# ER membrane protein complex subunit 2 (EMC2A) in Drosophila melanogaster [Q8SXY3]

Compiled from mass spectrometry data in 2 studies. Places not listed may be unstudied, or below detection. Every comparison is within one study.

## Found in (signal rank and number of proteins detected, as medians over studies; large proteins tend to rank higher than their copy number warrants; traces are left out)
- prepupa | #2900 of 6900 (1 study)
- larva | #3100 of 5000 (1 study)

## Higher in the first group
- salm knockdown vs wild type, in indirect flight muscles of adult Drosophila melanogaster: 2.1-fold (n=2)

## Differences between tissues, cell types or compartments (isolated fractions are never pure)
- jump muscle vs flight muscle, in Drosophila melanogaster: 3.2-fold higher (n=2)